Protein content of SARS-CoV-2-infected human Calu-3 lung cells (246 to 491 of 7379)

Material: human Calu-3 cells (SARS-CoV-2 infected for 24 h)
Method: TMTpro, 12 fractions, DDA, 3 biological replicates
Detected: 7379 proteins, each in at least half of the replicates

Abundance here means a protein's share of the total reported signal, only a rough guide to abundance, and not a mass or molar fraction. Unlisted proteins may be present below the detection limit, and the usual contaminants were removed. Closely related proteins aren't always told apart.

246. S100A10 (Protein S100-A10)	750 ppm
247. LAMA3 (Laminin subunit alpha-3)	750 ppm
248. AARS1 (Alanine--tRNA ligase, cytoplasmic)	750 ppm
249. CALM3 (Calmodulin-3)	750 ppm
250. NAMPT (Nicotinamide phosphoribosyltransferase)	740 ppm
251. CALU (Calumenin)	740 ppm
252. M (Membrane protein) from Severe acute respiratory syndrome coronavirus 2	730 ppm
253. TLN1 (Talin-1)	730 ppm
254. PARK7 (Parkinson disease protein 7)	730 ppm
255. HADHB (Trifunctional enzyme subunit beta, mitochondrial)	730 ppm
256. ACAT1 (Acetyl-CoA acetyltransferase, mitochondrial)	730 ppm
257. LMAN2 (Vesicular integral-membrane protein VIP36)	720 ppm
258. HKDC1 (Hexokinase HKDC1)	720 ppm
259. GRB7 (Growth factor receptor-bound protein 7)	720 ppm
260. SLC25A5 (ADP/ATP translocase 2)	720 ppm
261. LMNB2 (Lamin-B2)	710 ppm
262. ILF2 (Interleukin enhancer-binding factor 2)	710 ppm
263. DDX5 (Probable ATP-dependent RNA helicase DDX5)	710 ppm
264. LGALS3 (Galectin-3)	710 ppm
265. GDI2 (Rab GDP dissociation inhibitor beta)	700 ppm
266. SYNCRIP (Heterogeneous nuclear ribonucleoprotein Q)	700 ppm
267. TXNDC5 (Thioredoxin domain-containing protein 5)	700 ppm
268. RUVBL2 (RuvB-like 2)	700 ppm
269. PRMT1 (Protein arginine N-methyltransferase 1)	700 ppm
270. ITPR3 (Inositol 1,4,5-trisphosphate-gated calcium channel ITPR3)	700 ppm
271. TCOF1 (Treacle protein)	700 ppm
272. DDX17 (Probable ATP-dependent RNA helicase DDX17)	700 ppm
273. MLEC (Malectin)	700 ppm
274. IARS2 (Isoleucine--tRNA ligase, mitochondrial)	700 ppm
275. COPB2 (Coatomer subunit beta')	690 ppm
276. RPL12 (Large ribosomal subunit protein uL11)	690 ppm
277. NOP56 (Nucleolar protein 56)	690 ppm
278. HNRNPR (Heterogeneous nuclear ribonucleoprotein R)	690 ppm
279. ANXA11 (Annexin A11)	690 ppm
280. RPS19 (Small ribosomal subunit protein eS19)	690 ppm
281. RPL8 (Large ribosomal subunit protein uL2)	680 ppm
282. PACSIN2 (Protein kinase C and casein kinase substrate in neurons protein 2)	680 ppm
283. MAT2A (S-adenosylmethionine synthase isoform type-2)	680 ppm
284. PPP2R1A (Serine/threonine-protein phosphatase 2A 65 kDa regulatory subunit A alpha isoform)	680 ppm
285. PABPC1 (Polyadenylate-binding protein 1)	670 ppm
286. SF3A1 (Splicing factor 3A subunit 1)	670 ppm
287. HNRNPAB (Heterogeneous nuclear ribonucleoprotein A/B)	670 ppm
288. HEXB (Beta-hexosaminidase subunit beta)	660 ppm
289. EIF4A3 (Eukaryotic initiation factor 4A-III)	660 ppm
290. EIF5A (Eukaryotic translation initiation factor 5A-1)	660 ppm
291. FKBP4 (Peptidyl-prolyl cis-trans isomerase FKBP4)	650 ppm
292. EFTUD2 (116 kDa U5 small nuclear ribonucleoprotein component)	650 ppm
293. ANXA3 (Annexin A3)	650 ppm
294. SLC12A2 (Solute carrier family 12 member 2)	650 ppm
295. CACYBP (Calcyclin-binding protein)	650 ppm
296. VAPA (Vesicle-associated membrane protein-associated protein A)	650 ppm
297. SF3B2 (Splicing factor 3B subunit 2)	640 ppm
298. EEF1B2 (Elongation factor 1-beta)	640 ppm
299. SFN (14-3-3 protein sigma)	640 ppm
300. RPS16 (Small ribosomal subunit protein uS9)	640 ppm
301. ATP5PO (ATP synthase peripheral stalk subunit OSCP, mitochondrial)	640 ppm
302. EEF1D (Elongation factor 1-delta)	640 ppm
303. H2AC20 (Histone H2A type 2-C)	640 ppm
304. STRAP (Serine-threonine kinase receptor-associated protein)	630 ppm
305. PHB1 (Prohibitin 1)	630 ppm
306. RCC1 (Regulator of chromosome condensation)	630 ppm
307. PRDX6 (Peroxiredoxin-6)	630 ppm
308. XPO1 (Exportin-1)	630 ppm
309. MACF1 (Microtubule-actin cross-linking factor 1, isoforms 1/2/3/4/5)	630 ppm
310. RAB10 (Ras-related protein Rab-10)	630 ppm
311. CTNND1 (Catenin delta-1)	630 ppm
312. SOD1 (Superoxide dismutase [Cu-Zn])	630 ppm
313. TOMM70 (Mitochondrial import receptor subunit TOM70)	620 ppm
314. NME2 (Nucleoside diphosphate kinase B)	620 ppm
315. RCN1 (Reticulocalbin-1)	620 ppm
316. PITRM1 (Presequence protease, mitochondrial)	620 ppm
317. GMPS (GMP synthase [glutamine-hydrolyzing])	620 ppm
318. CCAR2 (Cell cycle and apoptosis regulator protein 2)	620 ppm
319. EIF3A (Eukaryotic translation initiation factor 3 subunit A)	620 ppm
320. FBL (rRNA 2'-O-methyltransferase fibrillarin)	610 ppm
321. MKI67 (Proliferation marker protein Ki-67)	610 ppm
322. RPLP2 (Large ribosomal subunit protein P2)	610 ppm
323. ITGAV (Integrin alpha-V)	610 ppm
324. EIF2S3 (Eukaryotic translation initiation factor 2 subunit 3)	610 ppm
325. NASP (Nuclear autoantigenic sperm protein)	610 ppm
326. ERP29 (Endoplasmic reticulum resident protein 29)	610 ppm
327. RUVBL1 (RuvB-like 1)	600 ppm
328. VAPB (Vesicle-associated membrane protein-associated protein B/C)	600 ppm
329. RPL28 (Large ribosomal subunit protein eL28)	600 ppm
330. ATP5F1C (ATP synthase F(1) complex subunit gamma, mitochondrial)	600 ppm
331. 9b (ORF9b protein) from Severe acute respiratory syndrome coronavirus 2	600 ppm
332. PSMD11 (26S proteasome non-ATPase regulatory subunit 11)	600 ppm
333. PAICS (Bifunctional phosphoribosylaminoimidazole carboxylase/phosphoribosylaminoimidazole succinocarboxamide synthetase)	590 ppm
334. ATIC (Bifunctional purine biosynthesis protein ATIC)	590 ppm
335. LGALS4 (Galectin-4)	590 ppm
336. LAD1 (Ladinin-1)	590 ppm
337. DARS1 (Aspartate--tRNA ligase, cytoplasmic)	590 ppm
338. PNPT1 (Polyribonucleotide nucleotidyltransferase 1, mitochondrial)	580 ppm
339. UGP2 (UTP--glucose-1-phosphate uridylyltransferase)	580 ppm
340. UBR4 (E3 ubiquitin-protein ligase UBR4)	580 ppm
341. TGM2 (Protein-glutamine gamma-glutamyltransferase 2)	580 ppm
342. EIF3B (Eukaryotic translation initiation factor 3 subunit B)	580 ppm
343. CAPN1 (Calpain-1 catalytic subunit)	580 ppm
344. GTF2I (General transcription factor II-I)	570 ppm
345. AHCY (Adenosylhomocysteinase)	570 ppm
346. SERPINH1 (Serpin H1)	570 ppm
347. GFM1 (Elongation factor G, mitochondrial)	570 ppm
348. RPS17 (Small ribosomal subunit protein eS17)	570 ppm
349. SLC25A24 (Mitochondrial adenyl nucleotide antiporter SLC25A24)	570 ppm
350. PSMD3 (26S proteasome non-ATPase regulatory subunit 3)	570 ppm
351. SDHA (Succinate dehydrogenase [ubiquinone] flavoprotein subunit, mitochondrial)	570 ppm
352. CTSD (Cathepsin D)	570 ppm
353. LAMB3 (Laminin subunit beta-3)	570 ppm
354. MCM4 (DNA replication licensing factor MCM4)	570 ppm
355. EPB41L2 (Band 4.1-like protein 2)	570 ppm
356. SRSF1 (Serine/arginine-rich splicing factor 1)	560 ppm
357. DSG2 (Desmoglein-2)	560 ppm
358. NUDC (Nuclear migration protein nudC)	560 ppm
359. PDCD6IP (Programmed cell death 6-interacting protein)	560 ppm
360. SOD2 (Superoxide dismutase [Mn], mitochondrial)	560 ppm
361. NNT (NAD(P) transhydrogenase, mitochondrial)	560 ppm
362. BCLAF1 (Bcl-2-associated transcription factor 1)	560 ppm
363. ARPC2 (Actin-related protein 2/3 complex subunit 2)	560 ppm
364. MAOB (Amine oxidase [flavin-containing] B)	560 ppm
365. RPL17 (Large ribosomal subunit protein uL22)	550 ppm
366. AKR1B1 (Aldo-keto reductase family 1 member B1)	550 ppm
367. CD44 (CD44 antigen)	550 ppm
368. GFPT1 (Glutamine--fructose-6-phosphate aminotransferase [isomerizing] 1)	550 ppm
369. COTL1 (Coactosin-like protein)	550 ppm
370. FUBP1 (Far upstream element-binding protein 1)	540 ppm
371. RPL23 (Large ribosomal subunit protein uL14)	540 ppm
372. ALDH7A1 (Alpha-aminoadipic semialdehyde dehydrogenase)	540 ppm
373. RPL34 (Large ribosomal subunit protein eL34)	540 ppm
374. SUB1 (Activated RNA polymerase II transcriptional coactivator p15)	540 ppm
375. PSME1 (Proteasome activator complex subunit 1)	540 ppm
376. DDOST (Dolichyl-diphosphooligosaccharide--protein glycosyltransferase 48 kDa subunit)	540 ppm
377. TSPO (Translocator protein)	540 ppm
378. AFG3L2 (Mitochondrial inner membrane m-AAA protease component AFG3L2)	540 ppm
379. CGN (Cingulin)	540 ppm
380. RANBP2 (E3 SUMO-protein ligase RanBP2)	540 ppm
381. RPS9 (Small ribosomal subunit protein uS4)	540 ppm
382. IMPDH2 (Inosine-5'-monophosphate dehydrogenase 2)	530 ppm
383. ACAD9 (Complex I assembly factor ACAD9, mitochondrial)	530 ppm
384. NAT10 (RNA cytidine acetyltransferase)	530 ppm
385. ECHS1 (Enoyl-CoA hydratase, mitochondrial)	530 ppm
386. SRSF6 (Serine/arginine-rich splicing factor 6)	530 ppm
387. SSBP1 (Single-stranded DNA-binding protein, mitochondrial)	530 ppm
388. PSMA3 (Proteasome subunit alpha type-3)	530 ppm
389. UQCRB (Cytochrome b-c1 complex subunit 7)	530 ppm
390. COPB1 (Coatomer subunit beta)	530 ppm
391. CYCS (Cytochrome c)	530 ppm
392. NME1 (Nucleoside diphosphate kinase A)	520 ppm
393. TUBB (Tubulin beta chain)	520 ppm
394. RPS25 (Small ribosomal subunit protein eS25)	520 ppm
395. ST13 (Hsc70-interacting protein)	520 ppm
396. TMPO (Lamina-associated polypeptide 2, isoform alpha)	520 ppm
397. PSMA7 (Proteasome subunit alpha type-7)	520 ppm
398. MCM3 (DNA replication licensing factor MCM3)	510 ppm
399. PSMC6 (26S proteasome regulatory subunit 10B)	510 ppm
400. SEPTIN7 (Septin-7)	510 ppm
401. PRPF19 (Pre-mRNA-processing factor 19)	510 ppm
402. ACSL3 (Fatty acid CoA ligase Acsl3)	510 ppm
403. RPS13 (Small ribosomal subunit protein uS15)	510 ppm
404. ZMPSTE24 (CAAX prenyl protease 1 homolog)	510 ppm
405. CHD4 (Chromodomain-helicase-DNA-binding protein 4)	510 ppm
406. DDX1 (ATP-dependent RNA helicase DDX1)	500 ppm
407. CAST (Calpastatin)	500 ppm
408. SMC1A (Structural maintenance of chromosomes protein 1A)	500 ppm
409. ATP5PD (ATP synthase peripheral stalk subunit d, mitochondrial)	500 ppm
410. CBX5 (Chromobox protein homolog 5)	500 ppm
411. HDLBP (Vigilin)	500 ppm
412. YARS1 (Tyrosine--tRNA ligase, cytoplasmic)	500 ppm
413. USP14 (Ubiquitin carboxyl-terminal hydrolase 14)	500 ppm
414. NARS1 (Asparagine--tRNA ligase, cytoplasmic)	500 ppm
415. SQOR (Sulfide:quinone oxidoreductase, mitochondrial)	490 ppm
416. RPL10 (Large ribosomal subunit protein uL16)	490 ppm
417. ATL3 (Atlastin-3)	490 ppm
418. HADH (Hydroxyacyl-coenzyme A dehydrogenase, mitochondrial)	490 ppm
419. CDC42 (Cell division control protein 42 homolog)	490 ppm
420. CD59 (CD59 glycoprotein)	490 ppm
421. SCP2 (Sterol carrier protein 2)	480 ppm
422. RBMX (RNA-binding motif protein, X chromosome)	480 ppm
423. U2AF2 (Splicing factor U2AF 65 kDa subunit)	480 ppm
424. ALDH18A1 (Delta-1-pyrroline-5-carboxylate synthase)	480 ppm
425. LAMC2 (Laminin subunit gamma-2)	480 ppm
426. CAD (Multifunctional protein CAD)	480 ppm
427. NOLC1 (Nucleolar and coiled-body phosphoprotein 1)	480 ppm
428. RPN2 (Dolichyl-diphosphooligosaccharide--protein glycosyltransferase subunit 2)	480 ppm
429. GPD2 (Glycerol-3-phosphate dehydrogenase, mitochondrial)	480 ppm
430. ADAR (Double-stranded RNA-specific adenosine deaminase)	480 ppm
431. YWHAQ (14-3-3 protein theta)	480 ppm
432. NUP93 (Nuclear pore complex protein Nup93)	480 ppm
433. SMC3 (Structural maintenance of chromosomes protein 3)	470 ppm
434. KHSRP (Far upstream element-binding protein 2)	470 ppm
435. GARS1 (Glycine--tRNA ligase)	470 ppm
436. TOMM40 (Mitochondrial import receptor subunit TOM40 homolog)	470 ppm
437. FKBP3 (Peptidyl-prolyl cis-trans isomerase FKBP3)	470 ppm
438. AP2M1 (AP-2 complex subunit mu)	470 ppm
439. STT3A (Dolichyl-diphosphooligosaccharide--protein glycosyltransferase subunit STT3A)	460 ppm
440. GSR (Glutathione reductase, mitochondrial)	460 ppm
441. NUP205 (Nuclear pore complex protein Nup205)	460 ppm
442. ERO1A (ERO1-like protein alpha)	460 ppm
443. RPS6 (Small ribosomal subunit protein eS6)	460 ppm
444. RPL18 (Large ribosomal subunit protein eL18)	460 ppm
445. ITGA2 (Integrin alpha-2)	460 ppm
446. ACTR2 (Actin-related protein 2)	460 ppm
447. EBNA1BP2 (Probable rRNA-processing protein EBP2)	460 ppm
448. AGR2 (Anterior gradient protein 2 homolog)	450 ppm
449. ASPH (Aspartyl/asparaginyl beta-hydroxylase)	450 ppm
450. LONP1 (Lon protease homolog, mitochondrial)	450 ppm
451. MYL6 (Myosin light polypeptide 6)	450 ppm
452. ATP5IF1 (ATPase inhibitor, mitochondrial)	450 ppm
453. OLA1 (Obg-like ATPase 1)	450 ppm
454. ACTR3 (Actin-related protein 3)	450 ppm
455. HNRNPUL1 (Heterogeneous nuclear ribonucleoprotein U-like protein 1)	450 ppm
456. PCNA (Proliferating cell nuclear antigen)	450 ppm
457. AIFM1 (Apoptosis-inducing factor 1, mitochondrial)	450 ppm
458. SGPL1 (Sphingosine-1-phosphate lyase 1)	450 ppm
459. SERPINB5 (Serpin B5)	450 ppm
460. HNRNPUL2 (Heterogeneous nuclear ribonucleoprotein U-like protein 2)	450 ppm
461. PRDX4 (Peroxiredoxin-4)	450 ppm
462. EIF4A1 (Eukaryotic initiation factor 4A-I)	450 ppm
463. SYNE2 (Nesprin-2)	450 ppm
464. MCM5 (DNA replication licensing factor MCM5)	450 ppm
465. ALDH2 (Aldehyde dehydrogenase, mitochondrial)	450 ppm
466. STAT1 (Signal transducer and activator of transcription 1-alpha/beta)	450 ppm
467. PUF60 (Poly(U)-binding-splicing factor PUF60)	440 ppm
468. BZW1 (eIF5-mimic protein 2)	440 ppm
469. VPS35 (Vacuolar protein sorting-associated protein 35)	440 ppm
470. RPL13A (Large ribosomal subunit protein uL13)	440 ppm
471. REEP5 (Receptor expression-enhancing protein 5)	440 ppm
472. COPG1 (Coatomer subunit gamma-1)	440 ppm
473. EEF1A2 (Elongation factor 1-alpha 2)	440 ppm
474. RPL15 (Large ribosomal subunit protein eL15)	440 ppm
475. HSD17B12 (Very-long-chain 3-oxoacyl-CoA reductase)	440 ppm
476. LAP3 (Cytosol aminopeptidase)	440 ppm
477. MCCC2 (Methylcrotonoyl-CoA carboxylase beta chain, mitochondrial)	440 ppm
478. AGPS (Alkyldihydroxyacetonephosphate synthase, peroxisomal)	440 ppm
479. TOP2B (DNA topoisomerase 2-beta)	440 ppm
480. ARCN1 (Coatomer subunit delta)	440 ppm
481. FEN1 (Flap endonuclease 1)	430 ppm
482. ACSL4 (Long-chain-fatty-acid--CoA ligase 4)	430 ppm
483. SNRPD2 (Small nuclear ribonucleoprotein Sm D2)	430 ppm
484. HUWE1 (E3 ubiquitin-protein ligase HUWE1)	430 ppm
485. QARS1 (Glutamine--tRNA ligase)	430 ppm
486. RPL9 (Large ribosomal subunit protein uL6)	430 ppm
487. RTCB (RNA-splicing ligase RtcB homolog)	430 ppm
488. PDHB (Pyruvate dehydrogenase E1 component subunit beta, mitochondrial)	430 ppm
489. TPT1 (Translationally-controlled tumor protein)	430 ppm
490. HCFC1 (Host cell factor 1)	430 ppm
491. MCM6 (DNA replication licensing factor MCM6)	430 ppm